**Protein abundance in wild-type Arabidopsis thaliana leaves [1-272 of 1363]**

Leaves of wild-type Arabidopsis thaliana plants were ground and digested with a single-tube protocol, then measured by label-free mass spectrometry. These plants served as controls in a study of HYPK, a protein that partners with the NatA N-terminal acetyltransferase complex.

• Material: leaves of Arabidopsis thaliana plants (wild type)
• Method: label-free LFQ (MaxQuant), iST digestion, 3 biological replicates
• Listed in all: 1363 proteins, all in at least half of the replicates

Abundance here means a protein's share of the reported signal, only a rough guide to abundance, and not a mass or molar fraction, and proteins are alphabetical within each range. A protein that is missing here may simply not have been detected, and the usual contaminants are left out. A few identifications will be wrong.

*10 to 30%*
gene,protein_id,name
rbcL,O03042,Ribulose bisphosphate carboxylase large chain

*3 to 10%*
symbol,accession,protein_name
RBCS-1A,P10795,"Ribulose bisphosphate carboxylase small subunit 1A, chloroplastic"

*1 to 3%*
gene,accession,protein_name
ARALYDRAFT_893992,D7KRE0,"H+-transporting two-sector ATPase, alpha/beta subunit, central region"
FBA2,Q944G9,"Fructose-bisphosphate aldolase 2, chloroplastic"
KIN2,P31169,Stress-induced protein KIN2
LHCB2.2/LHCB2.1,Q9S7J7,"Chlorophyll a-b binding protein 2.2, chloroplastic"
LHCB5,Q9XF89,"Chlorophyll a-b binding protein CP26, chloroplastic"
LOX2,P38418,"Lipoxygenase 2, chloroplastic"
psbB,D7KR08,Photosystem II CP47 reaction center protein
psbC,A0A2C9C4F3,Photosystem II CP43 reaction center protein
PSBO1,P23321,"Oxygen-evolving enhancer protein 1-1, chloroplastic"
PSBP1,Q42029,"Oxygen-evolving enhancer protein 2-1, chloroplastic"
PSBQ1,Q9XFT3,"Oxygen-evolving enhancer protein 3-1, chloroplastic"
PSBQ2,Q41932,"Oxygen-evolving enhancer protein 3-2, chloroplastic"
RBCS-2B/RBCS-3B,P10797,"Ribulose bisphosphate carboxylase small subunit 2B, chloroplastic"
RCA,P10896,"Ribulose bisphosphate carboxylase/oxygenase activase, chloroplastic"

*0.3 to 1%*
gene,accession,description
A2/A4/A3/…,Q8W4H7,Elongation factor 1-alpha 2
ARALYDRAFT_312977,D7KJ38,Catalase
ARALYDRAFT_478197,D7L7P4,"Chlorophyll a-b binding protein, chloroplastic"
At3g55800,P46283,"Sedoheptulose-1,7-bisphosphatase, chloroplastic"
At5g08690/At5g08670/At5g08680,P83484,"ATP synthase subunit beta-2, mitochondrial"
ATPA,P92549,"ATP synthase subunit alpha, mitochondrial"
AXX17_At1g16590,A0A178WK60,"Chlorophyll a-b binding protein, chloroplastic"
BAS1,Q96291,"2-Cys peroxiredoxin BAS1, chloroplastic"
BCA1,P27140,"Beta carbonic anhydrase 1, chloroplastic"
BGLU18,Q9SE50,Beta-D-glucopyranosyl abscisate beta-glucosidase
BIP1,Q9LKR3,Heat shock 70 kDa protein BIP1
CLPC1,Q9FI56,"Chaperone protein ClpC1, chloroplastic"
COR15A,Q42512,"Protein COLD-REGULATED 15A, chloroplastic"
CPN60B1,P21240,"Chaperonin 60 subunit beta 1, chloroplastic"
CSP41B,Q9SA52,"Chloroplast stem-loop binding protein of 41 kDa b, chloroplastic"
DRT112,P42699,"Plastocyanin major isoform, chloroplastic"
ESM1,Q9LJG3,GDSL esterase/lipase ESM1
GAPA1,P25856,"Glyceraldehyde-3-phosphate dehydrogenase GAPA1, chloroplastic"
GAPB,P25857,"Glyceraldehyde-3-phosphate dehydrogenase GAPB, chloroplastic"
GAPC2,Q9FX54,"Glyceraldehyde-3-phosphate dehydrogenase GAPC2, cytosolic"
GLN2,Q43127,"Glutamine synthetase, chloroplastic/mitochondrial"
GLU1,Q9ZNZ7,"Ferredoxin-dependent glutamate synthase 1, chloroplastic/mitochondrial"
GSTF2,P46422,Glutathione S-transferase F2
HSP70-1,P22953,Heat shock 70 kDa protein 1
LHCA4,P27521,"Chlorophyll a-b binding protein 4, chloroplastic"
LOS1,Q9ASR1,Elongation factor 2
MS1,O50008,5-methyltetrahydropteroyltriglutamate--homocysteine methyltransferase 1
petA,P56771,Cytochrome f
PGK1,Q9LD57,"Phosphoglycerate kinase 1, chloroplastic"
psaB,D7KRB5,Photosystem I P700 chlorophyll a apoprotein A2
psaD1/PSAD2,Q9S7H1,"Photosystem I reaction center subunit II-1, chloroplastic"
PSAE1,Q9S831,"Photosystem I reaction center subunit IV A, chloroplastic"
PSAF,Q9SHE8,"Photosystem I reaction center subunit III, chloroplastic"
psbA,A0A2C9C3X9,Photosystem II protein D1
psbD,D7KRB9,Photosystem II D2 protein
psbE,P56779,Cytochrome b559 subunit alpha
RBCS-1B,P10796,"Ribulose bisphosphate carboxylase small subunit 1B, chloroplastic"
TGG1,P37702,Myrosinase 1
TGG2,Q9C5C2,Myrosinase 2
TKL-1,Q8RWV0,"Transketolase-1, chloroplastic"
TUFA,P17745,"Elongation factor Tu, chloroplastic"

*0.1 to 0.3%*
gene,protein_id,description
ACO1,Q42560,Aconitate hydratase 1
ACT7,P53492,Actin-7
AGT1,Q56YA5,Serine--glyoxylate aminotransferase
ANN1,Q9SYT0,Annexin D1
ARALYDRAFT_482500,D7LHV7,Glycine cleavage system H protein
ARGAH2,Q9ZPF5,"Arginase 2, chloroplastic/mitochondrial"
At1g03680,O48737,"Thioredoxin M1, chloroplastic"
At1g13930,Q9XI93,Nodulin-related protein 2
At1g32060,P25697,"Phosphoribulokinase, chloroplastic"
At1g53240,Q9ZP06,"Malate dehydrogenase 1, mitochondrial"
At1g54780,Q9ZVL6,"UPF0603 protein At1g54780, chloroplastic"
At1g75040,P28493,Pathogenesis-related protein 5
At2g37660,O80934,"Uncharacterized protein At2g37660, chloroplastic"
At5g19510,Q9SCX3,Elongation factor 1-beta 2
At5g39570,Q9FKA5,Uncharacterized protein At5g39570
ATPC1,Q01908,"ATP synthase gamma chain 1, chloroplastic"
ATPD,Q9SSS9,"ATP synthase subunit delta, chloroplastic"
atpF,P56759,"ATP synthase subunit b, chloroplastic"
BCA2,P42737,"Beta carbonic anhydrase 2, chloroplastic"
BG2,P33157,"Glucan endo-1,3-beta-glucosidase, acidic isoform"
CAS,Q9FN48,"Calcium sensing receptor, chloroplastic"
CFBP1,P25851,"Fructose-1,6-bisphosphatase 1, chloroplastic"
CICDH,Q9SRZ6,Cytosolic isocitrate dehydrogenase [NADP]
COR15B,Q9SIN5,"Protein COLD-REGULATED 15B, chloroplastic"
COR47,P31168,Dehydrin COR47
CORI3,Q9SUR6,Cystine lyase CORI3
CP29B,Q9ZUU4,"RNA-binding protein CP29B, chloroplastic"
CP31A,Q04836,"31 kDa ribonucleoprotein, chloroplastic"
CPN20,O65282,"20 kDa chaperonin, chloroplastic"
CPN60A1,P21238,"Chaperonin 60 subunit alpha 1, chloroplastic"
CSD1,P24704,Superoxide dismutase [Cu-Zn] 1
CSP41A,Q9LYA9,"Chloroplast stem-loop binding protein of 41 kDa a, chloroplastic"
CTIMC,P48491,"Triosephosphate isomerase, cytosolic"
CURT1A,O04616,"Protein CURVATURE THYLAKOID 1A, chloroplastic"
CYP20-3,P34791,"Peptidyl-prolyl cis-trans isomerase CYP20-3, chloroplastic"
CYP74A,Q96242,"Allene oxide synthase, chloroplastic"
CYS6,Q8H0X6,Cysteine proteinase inhibitor 6
DHAR1,Q9FWR4,"Glutathione S-transferase DHAR1, mitochondrial"
ELF5A-2,Q93VP3,Eukaryotic translation initiation factor 5A-2
ENO2,P25696,Bifunctional enolase 2/transcriptional activator
ERD10,P42759,Dehydrin ERD10
ERD14,P42763,Dehydrin ERD14
FBA1,Q9SJU4,"Fructose-bisphosphate aldolase 1, chloroplastic"
FBA6,Q9SJQ9,"Fructose-bisphosphate aldolase 6, cytosolic"
FBA8,Q9LF98,"Fructose-bisphosphate aldolase 8, cytosolic"
FTSH1,Q39102,"ATP-dependent zinc metalloprotease FTSH 1, chloroplastic"
FTSH2,O80860,"ATP-dependent zinc metalloprotease FTSH 2, chloroplastic"
GAPA2,Q9LPW0,"Glyceraldehyde-3-phosphate dehydrogenase GAPA2, chloroplastic"
GDCST,O65396,"Aminomethyltransferase, mitochondrial"
GGAT1,Q9LR30,Glutamate--glyoxylate aminotransferase 1
GLDP1,Q94B78,"Glycine dehydrogenase (decarboxylating) 1, mitochondrial"
GLO1,Q9LRR9,Glycolate oxidase 1
GRF1,P42643,14-3-3-like protein GF14 chi
GSTF7,Q9SRY5,Glutathione S-transferase F7
GSTF8,Q96266,"Glutathione S-transferase F8, chloroplastic"
GSTF9,O80852,Glutathione S-transferase F9
HPR,Q9C9W5,"Glycerate dehydrogenase HPR, peroxisomal"
HSP70-7,Q9LTX9,"Heat shock 70 kDa protein 7, chloroplastic"
HSP90-2,P55737,Heat shock protein 90-2
HSP90-7,Q9STX5,Endoplasmin homolog
JAL35,O04309,Jacalin-related lectin 35
LAP1,P30184,Leucine aminopeptidase 1
LFNR1,Q9FKW6,"Ferredoxin--NADP reductase, leaf isozyme 1, chloroplastic"
LFNR2,Q8W493,"Ferredoxin--NADP reductase, leaf isozyme 2, chloroplastic"
Lhb1B1,Q39142,"Chlorophyll a-b binding protein, chloroplastic"
LHCA1,Q01667,"Chlorophyll a-b binding protein 6, chloroplastic"
LHCA2,Q9SYW8,"Photosystem I chlorophyll a/b-binding protein 2, chloroplastic"
LHCA3,Q9SY97,"Photosystem I chlorophyll a/b-binding protein 3-1, chloroplastic"
LHCB3,Q9S7M0,"Chlorophyll a-b binding protein 3, chloroplastic"
LHCB4.2,Q9XF88,"Chlorophyll a-b binding protein CP29.2, chloroplastic"
MDH1,P93819,"Malate dehydrogenase 1, cytoplasmic"
METK4,Q9LUT2,S-adenosylmethionine synthase 4
NADP-ME2,Q9LYG3,NADP-dependent malic enzyme 2
PCAP1,Q96262,Plasma membrane-associated cation-binding protein 1
PDE334,Q42139,AT4g32260/F10M6_100
PDIL1-1,Q9XI01,Protein disulfide isomerase-like 1-1
PER34,Q9SMU8,Peroxidase 34
petC,Q9ZR03,"Cytochrome b6-f complex iron-sulfur subunit, chloroplastic"
PETs,Q9SZD6,"Polyprotein of EF-Ts, chloroplastic"
PMDH2,Q9ZP05,"Malate dehydrogenase 2, peroxisomal"
PRXQ,Q9LU86,"Peroxiredoxin Q, chloroplastic"
psaA,P56766,Photosystem I P700 chlorophyll a apoprotein A1
PSAL,Q9SUI4,"Photosystem I reaction center subunit XI, chloroplastic"
PSBR,P27202,"Photosystem II 10 kDa polypeptide, chloroplastic"
PSBS,Q9XF91,"Photosystem II 22 kDa protein, chloroplastic"
PTAC16,Q9STF2,"Protein PLASTID TRANSCRIPTIONALLY ACTIVE 16, chloroplastic"
RBG7,Q03250,Glycine-rich RNA-binding protein 7
RPI3,Q9S726,"Probable ribose-5-phosphate isomerase 3, chloroplastic"
RPL12C/RPL12A,P36212,Large ribosomal subunit protein bL12cx
RPL4,O50061,Large ribosomal subunit protein uL4c
RPL7B,P60040,Large ribosomal subunit protein uL30y
SAHH1,O23255,Adenosylhomocysteinase 1
SHM1,Q9SZJ5,"Serine hydroxymethyltransferase 1, mitochondrial"
TIM,Q9SKP6,"Triosephosphate isomerase, chloroplastic"
TSA1,F4ICX9,TSK-associating protein 1
TUBB3/TUBB2,Q9ASR0,Tubulin beta-3 chain
VHA-A,O23654,V-type proton ATPase catalytic subunit A
VHA-B1,P11574,V-type proton ATPase subunit B1
VHA-G1,O82628,V-type proton ATPase subunit G1

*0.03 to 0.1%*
gene,accession,protein
AAC1,P31167,"ADP,ATP carrier protein 1, mitochondrial"
ACR11,Q9FZ47,ACT domain-containing protein ACR11
ACT8/ACT2,Q96293,Actin-8
ADK1,Q9SF85,Adenosine kinase 1
AHA1,P20649,"ATPase 1, plasma membrane-type"
AOC2,Q9LS02,"Allene oxide cyclase 2, chloroplastic"
APXS,Q42592,"L-ascorbate peroxidase S, chloroplastic/mitochondrial"
ARALYDRAFT_316741,D7KVA3,glutathione transferase
ARALYDRAFT_470824,D7KHW7,L-ascorbate peroxidase
ARALYDRAFT_497133,A0A2C9C7D3,Psi 9 kDa protein
At1g29660,Q9C7N5,GDSL esterase/lipase At1g29660
At1g29670,Q9C7N4,GDSL esterase/lipase At1g29670
At1g33590,F4HR88,Leucine-rich repeat (LRR) family protein
At1g57720,Q9FVT2,Probable elongation factor 1-gamma 2
At1g78830,Q9ZVA2,EP1-like glycoprotein 2
At2g20420,O82662,"Succinate--CoA ligase [ADP-forming] subunit beta, mitochondrial"
At2g21870,Q9SJ12,"Probable ATP synthase 24 kDa subunit, mitochondrial"
At2g32240,F4ISU2,Early endosome antigen
At3g20820,Q9LT39,Leucine-rich repeat (LRR) family protein
At4g02530,O22773,"Thylakoid lumenal 16.5 kDa protein, chloroplastic"
At4g23670,Q9SUR0,AT4G23670 protein
AVP1,P31414,Pyrophosphate-energized vacuolar membrane proton pump 1
CAM5/CAM6/CAM7,Q682T9,Calmodulin-5
CAT2,P25819,Catalase-2
CAT3,Q42547,Catalase-3
CCaP1,Q9SXE9,Cytosolic calcium-binding protein 1
CDC48A,P54609,Cell division control protein 48 homolog A
CHC1,Q0WNJ6,Clathrin heavy chain 1
CHLP,Q9CA67,"Geranylgeranyl diphosphate reductase, chloroplastic"
CNX1,P29402,Calnexin homolog 1
CP29A,Q43349,"29 kDa ribonucleoprotein, chloroplastic"
CPEFG,Q9SI75,"Elongation factor G, chloroplastic"
CPN60,P29197,"Chaperonin CPN60, mitochondrial"
CRT1,O04151,Calreticulin-1
CSD2,O78310,"Superoxide dismutase [Cu-Zn] 2, chloroplastic"
CYFBP,Q9MA79,"Fructose-1,6-bisphosphatase, cytosolic"
CYP19-1,Q38900,Peptidyl-prolyl cis-trans isomerase CYP19-1
CYP38,Q9SSA5,"Peptidyl-prolyl cis-trans isomerase CYP38, chloroplastic"
EIF4A1,P41376,Eukaryotic initiation factor 4A-1
ENODL2,Q9T076,Early nodulin-like protein 2
F13I12.120,Q9SD66,Thylakoid soluble phosphoprotein
FLA8,O22126,Fasciclin-like arabinogalactan protein 8
GDPDL1,Q7Y208,Glycerophosphodiester phosphodiesterase GDPDL1
GLYK,Q944I4,"D-glycerate 3-kinase, chloroplastic"
GSA2,Q42522,"Glutamate-1-semialdehyde 2,1-aminomutase 2, chloroplastic"
HCF136,O82660,"Photosystem II stability/assembly factor HCF136, chloroplastic"
HSP70-3,O65719,Heat shock 70 kDa protein 3
HSP70-6,Q9STW6,"Heat shock 70 kDa protein 6, chloroplastic"
HSP90-5,Q9SIF2,"Heat shock protein 90-5, chloroplastic"
late,O80576,Similar to late embryogenesis abundant proteins
LLP,Q9LZF5,Lectin-like protein
LPD1,Q9M5K3,"Dihydrolipoyl dehydrogenase 1, mitochondrial"
MBP1,Q9SAV0,Myrosinase-binding protein 1
MDAR1,Q9LFA3,"Monodehydroascorbate reductase 1, peroxisomal"
MDAR5,P92947,"Monodehydroascorbate reductase, chloroplastic/mitochondrial"
MET1,Q94BS2,"Protein MET1, chloroplastic"
MPA1,Q8H0S9,Puromycin-sensitive aminopeptidase
MPO12.160,F4KHD5,A-kinase anchor-like protein
NDK1,P39207,Nucleoside diphosphate kinase 1
NDPK3/NDK4,O49203,"Nucleoside diphosphate kinase III, chloroplastic/mitochondrial"
NIT1,P32961,Nitrilase 1
OASA1,P47998,Cysteine synthase 1
OASB,P47999,"Cysteine synthase, chloroplastic/chromoplastic"
P23-1,Q8L7U4,Co-chaperone protein p23-1
PATL1,Q56WK6,Patellin-1
PDIL1-2,Q9SRG3,Protein disulfide isomerase-like 1-2
petB,A0A2C9C9F0,Cytochrome b6
PGDH1,O49485,"D-3-phosphoglycerate dehydrogenase 1, chloroplastic"
PGK3,Q9SAJ4,"Phosphoglycerate kinase 3, cytosolic"
PGLP1B/PGLP1A,P0DKC4,"Phosphoglycolate phosphatase 1B, chloroplastic"
PHS2,Q9SD76,"Alpha-glucan phosphorylase 2, cytosolic"
PLDALPHA1,Q38882,Phospholipase D alpha 1
PME3,O49006,Pectinesterase/pectinesterase inhibitor 3
PORB,P21218,"Protochlorophyllide reductase B, chloroplastic"
PPA6,Q9LXC9,"Soluble inorganic pyrophosphatase 6, chloroplastic"
PPC1,Q9MAH0,Phosphoenolpyruvate carboxylase 1
PREP1,Q9LJL3,"Presequence protease 1, chloroplastic/mitochondrial"
PRXIIE,Q949U7,"Peroxiredoxin-2E, chloroplastic"
PSAN,P49107,"Photosystem I reaction center subunit N, chloroplastic"
PSBO-2,D7LTJ5,Photosystem II subunit O-2
PSRP2,Q8VYM4,Small ribosomal subunit protein cS22
RACK1A,O24456,Small ribosomal subunit protein RACK1z
RD21A,P43297,Cysteine proteinase RD21A
RD29A,Q06738,Low-temperature-induced 78 kDa protein
RIDA,Q94JQ4,"Reactive Intermediate Deaminase A, chloroplastic"
RPL1,Q9LY66,Large ribosomal subunit protein uL1c
RPL17B,P51413,Large ribosomal subunit protein uL22y
RPL18C,Q940B0,Large ribosomal subunit protein eL18x
RPL26A,P51414,Large ribosomal subunit protein uL24z
RPL3A,Q9SKX4,Large ribosomal subunit protein uL3c
RPL4D,P49691,Large ribosomal subunit protein uL4y
RPL5B,P49227,Large ribosomal subunit protein uL18y
RPL8A,P46286,Large ribosomal subunit protein uL2z
RPL9B,P49209,Large ribosomal subunit protein uL6z/uL6y
RPP2A,P51407,Large ribosomal subunit protein P2z
RPS14B,Q9CAX6,Small ribosomal subunit protein uS11y
RPS18A,P34788,Small ribosomal subunit protein uS13z/uS13y/uS13x
RPS26C,Q9LYK9,Small ribosomal subunit protein eS26x
RPS2C,P49688,Small ribosomal subunit protein uS5x
RPS3B,Q9M339,Small ribosomal subunit protein uS3y
RPS4A/RPS4D/RPS4B,Q93VH9,Small ribosomal subunit protein eS4z
RPS6A,O48549,Small ribosomal subunit protein eS6z
RPS8A,Q93VG5,Small ribosomal subunit protein eS8z
RRF,Q9M1X0,"Ribosome-recycling factor, chloroplastic"
RUB2,Q8RUC6,Ubiquitin-NEDD8-like protein RUB2
STR4,Q9M158,"Rhodanese-like domain-containing protein 4, chloroplastic"
TCTP1,P31265,Translationally-controlled tumor protein 1
THF1,Q9SKT0,"Protein THYLAKOID FORMATION 1, chloroplastic"
TIC110,Q8LPR9,"Protein TIC110, chloroplastic"
TIC62,Q8H0U5,"Protein TIC 62, chloroplastic"
TIG,Q8S9L5,"Trigger factor-like protein TIG, Chloroplastic"
TL29,P82281,"Thylakoid lumenal 29 kDa protein, chloroplastic"
TPT,Q9ZSR7,"Triose phosphate/phosphate translocator TPT, chloroplastic"
TRX3,Q42403,Thioredoxin H3
TUBA3/TUBA5,Q56WH1,Tubulin alpha-3 chain
UGP2,Q9M9P3,UTP--glucose-1-phosphate uridylyltransferase 2

The RuBisCO large and small subunits dominate, followed by an ATP synthase subunit, oxygen-evolving enhancer proteins, photosystem II core subunits, light-harvesting chlorophyll a-b binding proteins and RuBisCO activase, as expected for photosynthetic tissue. Myrosinases TGG1 and TGG2, part of the glucosinolate defence system of the Brassicaceae, rank high. The cold- and stress-responsive proteins KIN2 and COR15A are also among the more abundant proteins.